Equus caballus RAB11FIP5 RAB11 family interacting protein 5 [A0A3Q2KXT4]

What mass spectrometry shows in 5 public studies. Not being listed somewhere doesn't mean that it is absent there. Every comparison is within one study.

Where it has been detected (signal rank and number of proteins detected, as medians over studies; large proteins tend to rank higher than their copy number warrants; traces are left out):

* right atrium	rank 2000 of 4800 (1 study)
* left atrium	rank 1900 of 3500 (2 studies, 1500 to 2200)
* superficial digital flexor tendon	rank 2100 of 4600 (1 study)
* left ventricle	rank 2200 of 4500 (1 study)
* right ventricle	rank 2300 of 4600 (1 study)
* articular cartilage	rank 1900 of 3000 (1 study)
* deep digital flexor tendon	rank 2200 of 3900 (1 study)
* myofibroblasts	rank 2000 of 3200 (1 study)
* common digital extensor tendon	rank 2400 of 3800 (1 study)